# CUL9, Cullin-9 in Homo sapiens

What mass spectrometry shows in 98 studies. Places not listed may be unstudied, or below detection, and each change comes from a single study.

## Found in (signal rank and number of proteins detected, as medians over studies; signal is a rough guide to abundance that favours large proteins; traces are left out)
- RCC4 cells [#640 of 6300 (1 study)]
- D283 Med cells [#1300 of 9600 (1 study)]
- ERα-CALUX cells [#910 of 4700 (1 study)]
- MDA-MB-468 cells [#2200 of 11000 (1 study)]
- IMR-32 cells [#1300 of 3200 (1 study)]
- Ewing sarcoma cells [#2000 of 7300 (1 study)]
- lymphoma cell lines [#2300 of 9100 (1 study)]
- CD8+ CAR-T cells [#2300 of 6400 (1 study)]
- Panc-1 cells [#2900 of 6900 (2 studies, 650 to 5100)]
- prefrontal cortex [#3300 of 8500 (1 study)]
- breast [#3100 of 7300 (1 study)]
- interventricular septum [#2700 of 5400 (1 study)]
- testis [#2800 of 5700 (1 study)]
- MDA-MB-231 cells [#3400 of 7900 (2 studies, 2000 to 4700)]
- kidney [#3300 of 6400 (1 study)]
- Caco-2 cells [#3000 of 5200 (1 study)]
- LM2 cells [#3700 of 7400 (1 study)]
- U2OS cells [#3900 of 8000 (3 studies, 3900 to 4500)]
- SEM cells [#4100 of 8100 (1 study)]
- RC-K8 cells [#4100 of 7800 (1 study)]
- hepatic stellate cells [#3700 of 6400 (1 study)]
- temporal cortex [#3400 of 5300 (1 study)]
- NCI-H660 cells [#4500 of 9500 (1 study)]
- DAOY cells [#4000 of 7000 (1 study)]
- H4 cells [#3500 of 5100 (1 study)]
- cultured cancer cells [#4500 of 8300 (1 study)]
- iPSC-derived microglia [#4200 of 6700 (2 studies, 4100 to 4300)]
- liver sinusoidal endothelial cells [#4300 of 6800 (1 study)]
- LNCaP cells [#4900 of 8800 (1 study)]
- iPSC-derived cardiomyocytes [#5500 of 11000 (1 study)]
- THP-1 macrophages [#4200 of 6300 (2 studies, 3900 to 4500)]
- MIA PaCa-2 cells [#4400 of 7000 (1 study)]
- SH-SY5Y cells [#4600 of 7500 (5 studies, 1300 to 5500)]
- HFFF-TERT fibroblasts (Homo sapiens with Human betaherpesvirus 5) [#4700 of 7800 (1 study)]
- skin tumor [#4400 of 6500 (1 study)]
- THP-1 macrophages (Homo sapiens with Vaccinia virus) [#4600 of 7200 (1 study)]
- iPSC-derived dopaminergic neurons [#5200 of 8800 (1 study)]
- IMR-90 cells [#5000 of 8100 (1 study)]
- kidney tubular epithelial cells [#5400 of 9200 (1 study)]
- HEK293T cells [#4900 of 7400 (3 studies, 3800 to 5100)]
- 1321N1 cells [#5900 of 11000 (1 study)]
- HEK293 cells [#5100 of 8100 (3 studies, 1900 to 6600)]
- BT-20 cells [#5100 of 8100 (1 study)]
- BE(2)-C cells [#4900 of 7400 (1 study)]
- medulloblastoma [#5300 of 8200 (1 study)]
- SK-MEL-28 cells [#6100 of 11000 (1 study)]
- TT cells [#5300 of 8100 (1 study)]
- NCI-H929 cells [#5400 of 8500 (1 study)]
- MD55A3 cells [#5200 of 7700 (1 study)]
- medulloblastoma tumor [#5400 of 8300 (1 study)]
- BT-474 cells [#5400 of 8000 (2 studies, 3900 to 6800)]
- mammary xenograft tumor (Homo sapiens with Mus musculus) [#5400 of 8100 (1 study)]
- lentoid bodies [#5600 of 8700 (1 study)]
- renal proximal tubular epithelial cells [#5300 of 7500 (1 study)]
- HT-1080 cells [#5900 of 8900 (1 study)]
- MAST109 cells [#5900 of 8700 (1 study)]
- PC-3 cells [#6000 of 9000 (1 study)]
- MM.1S cells [#5800 of 8300 (1 study)]
- HCT116 cells [#6200 of 9000 (1 study)]
- Huh7 cells [#7200 of 11000 (1 study)]
- Merkel cell carcinoma xenograft tumor (Homo sapiens with Mus musculus) [#7400 of 11000 (1 study)]

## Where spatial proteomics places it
- cytosol, including cytoskeleton [HCC827 cells, MCF7 cells, NCI-H322 cells, U251 cells]
- cytosol [NCI-H1975 cells, NCI-H2009 cells, HEK293 cells]

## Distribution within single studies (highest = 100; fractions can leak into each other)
- HCC1143 cells 100, HCC1419 cells 90, MDA-MB-157 cells 88, T47D cells 74, down to SUM149PT cells 48
- COG-LL-355h cells 100, P12-ICHIKAWA cells 91, MOLT-13 cells 80, MHH-CALL-4 cells 80, down to TANOUE cells 43
- U2OS cells 100, RPE1 cells 77, HCT116 cells 66, HEK293T cells 55
- fractions of neural stem cells: nucleus 100, whole 40, cytosol 38
- fractions of MDA-MB-231 cells: large extracellular vesicles 100, small extracellular vesicles 78, blebbisomes 35, motile vesicles 33

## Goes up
- human A431 epidermoid carcinoma cells | gefitinib (48 h) vs untreated, both with control siRNA | 1.3x (n=3)
- human A431 epidermoid carcinoma cells | gefitinib (48 h) vs untreated, both with BCL6 siRNA | 1.3x (n=3)
- embryoid bodies differentiated from human H9 embryonic stem cells vs human H9 embryonic stem cells | embryoid body differentiation vs undifferentiated stem cells | 2x (n=3)
- human HEK293 cells | ATP5F1B knockout vs wild type | 1.5x (n=3)
- human HEK293 cells | SDHA knockout vs control | 1.8x (n=3)
- human HEK cells with inducible His-tagged AFG3L2 | doxycycline-induced AFG3L2 E408Q vs uninduced (DMSO) | 1.6x (n=5)
- human HEK cells with inducible His-tagged SPG7 | doxycycline-induced SPG7 E409Q vs uninduced (DMSO) | 1.6x (n=5)
- proliferative early-passage human IMR90 lung fibroblasts | serum starvation (0.01% FBS, 1 day) vs complete medium | 1.8x (n=3)
- H9 human embryonic stem cells differentiating into induced neurons by NGN2 induction | day 1 vs day 0 of neuronal differentiation | 1.3x (n=2)
- H9 human embryonic stem cells differentiating into induced neurons by NGN2 induction | day 2 vs day 0 of neuronal differentiation | 2x (n=2)
- H9 human embryonic stem cells differentiating into induced neurons by NGN2 induction | day 4 vs day 0 of neuronal differentiation | 2.2x (n=2)
- H9 human embryonic stem cells differentiating into induced neurons by NGN2 induction | day 6 vs day 0 of neuronal differentiation | 2.4x (n=2); this study has 3 more such comparisons
- human iPSC-derived cells carrying doxycycline-inducible NGN2, cultured feeder-free | day 7 of neuronal induction vs undifferentiated iPSCs | 2.9x (n=3)
- human iPSC-derived cells carrying doxycycline-inducible NGN2, cultured feeder-free | day 14 of neuronal induction vs undifferentiated iPSCs | 3.9x (n=3)
- human induced pluripotent stem cells differentiated into keratinocytes in culture | day 17 of differentiation vs day 0 | 4.4x (n=5)
- human MCF7 breast cancer cells | long-term estrogen-deprived (LTED) cells in their own estrogen-free medium vs parental cells in normal medium | 1.7x (n=3)
- human MCF7 breast cancer cells | long-term estrogen deprivation vs parental regular medium | 2.4x (n=3)
- human MDA-MB-231 breast cancer cells | palbociclib (7 days) vs DMSO, in serum-containing medium | 1.3x (n=2)
- human MDA-MB-231 breast cancer cells | palbociclib (7 days) vs DMSO, serum-free medium for the last 24 h | 1.4x (n=3)
- human RC-K8 lymphoma cell clones | ZNF217 knockout vs wild type | 1.6x (n=4)
- human ReNcell neural stem cells differentiated into neurons | day 3 vs day 0 of neuronal induction, 2D culture | 1.6x (n=2)
- human ReNcell neural stem cells differentiated into neurons | day 8 vs day 0 of neuronal induction, 2D culture | 1.8x (n=2)
- human ReNcell neural stem cells differentiated into neurons | day 18 vs day 0 of neuronal induction, 2D culture | 1.5x (n=2)
- human ReNcell neural stem cells differentiated into neurons | day 3 vs day 0 of neuronal induction, 3D culture | 1.3x (n=2)
- human ReNcell neural stem cells differentiated into neurons | day 8 vs day 0 of neuronal induction, 3D culture | 1.3x (n=2)
- in vitro differentiated human SGBS adipocytes | 10 µM TCBPA vs DMSO (8 days) | 1.7x (n=4)
- human SH-SY5Y neuroblastoma cells | differentiation for 10 days vs undifferentiated, wild type | 1.5x (n=3)

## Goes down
- surgically resected breast tissue from patients with triple-negative breast cancer | triple-negative breast tumor vs matched adjacent non-tumor tissue | 1.7x (n=9)
- human Caco-2 cells | TNFa-mix vs untreated | 1.8x (n=6)
- human HCT-116 colon cancer cells | CB039 (24 h) vs DMSO | 1.8x (n=4)
- human HCT-116 colon cancer cells | CB093 (24 h) vs DMSO | 2x (n=4)
- proliferative early-passage human IMR90 lung fibroblasts | DMAG-17 (3 days) vs untreated | quantified only in untreated (n=3)
- human iPSC-derived (KOLF2.1J) neurons differentiated for 21 days | HSV-1 (MOI 0.1, 5 days) vs mock infection | 1.6x (n=3)
- human K029A melanoma cells | chronic BRAF-inhibitor resistant vs parental, both DMSO-treated | 1.8x (n=3)
- human MD55A3 melanoma cells | IFNγ (250 U/ml, 48 h) vs untreated | quantified only in Untreated (n=2)
- human induced pluripotent stem cell-derived retinal pigment epithelium monolayers | 48 h after enzymatic dissociation vs undissociated monolayer | 1.3x (n=3)

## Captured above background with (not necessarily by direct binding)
- streptavidin pull-downs from human HCT116 cells | base-edited endogenous p53-BirA* fusion vs uncut T2A-BirA* cells (no guide RNA) | 12x (n=3)
- RNA-binding protein pull-downs from human Jurkat T cells co-incubated with EVs from RBE cells | EV RNA-tagged pull-down vs control, 3 h co-incubation | quantified only in EV RNA 3 h (n=3)
- RNA-binding protein pull-downs from human Jurkat T cells co-incubated with EVs from RBE cells | EV RNA-tagged pull-down vs control, 5 h co-incubation | quantified only in EV RNA 5 h (n=3)
- RIME pull-downs from human MCF7 cells | anti-ER pull-down vs rabbit IgG, both DMSO-treated | 2.7x (n=4)
- RIME pull-downs from human OCI-Ly7 lymphoma cells | anti-BCOR pull-down vs rabbit IgG, DMSO-treated cells | quantified only in BCOR DMSO (n=4)

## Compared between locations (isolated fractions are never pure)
- laser-microdissected epithelial cells from human fallopian tube lesions and high-grade serous carcinoma | FOXJ1-positive vs FOXJ1-negative epithelium | 1.5x higher (n=25)
- extracellular vesicles from human MDA-MB-231 breast cancer cells | MoVes vs small EVs | 2.3x lower (n=3)
- human neural stem cells | nucleus vs whole cell input | 2.5x higher (n=4)
- human neural stem cells | nucleus vs cytosol | 2.6x higher (n=4)

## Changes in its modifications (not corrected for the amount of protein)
- S2436 phosphorylation (Q8IWT3): human PANC-1 pancreatic carcinoma cells | vvDD-IL2 vaccinia virus infection vs mock | 1.8x lower (n=4)
- S2438 phosphorylation (Q8IWT3): human RPE1 epithelial cells | DYRK1B-SFB overexpression (doxycycline, 36 h) vs DYRK1B control line | 2.3x higher (n=2)
- S286 phosphorylation (Q8IWT3): human DLD-1 cells | 10% serum (10 min) vs untreated | 3.8x lower (n=4)
- S605 phosphorylation (Q8IWT3): human RC-K8 lymphoma cell clones | ZNF217 knockout vs wild type | 2.3x higher (n=4)
- S947 phosphorylation (Q8IWT3): human MIA PaCa-2 cells | 10% serum (10 min) vs untreated | 14x lower (n=4)
- S947 phosphorylation (Q8IWT3): human RPE-1 retinal pigment epithelial cells | kinase-dead DYRK1A(K188R)-SFB vs wild-type DYRK1A-SFB overexpression | 1.7x higher (n=4)
- T591 phosphorylation (Q8IWT3): human MIA PaCa-2 pancreatic cancer cells | MRTX1257 (24 h) vs DMSO | 1.5x higher (n=4)
- T591 phosphorylation (Q8IWT3): human RC-K8 lymphoma cell clones | ZNF217 knockout vs wild type | 1.9x higher (n=4)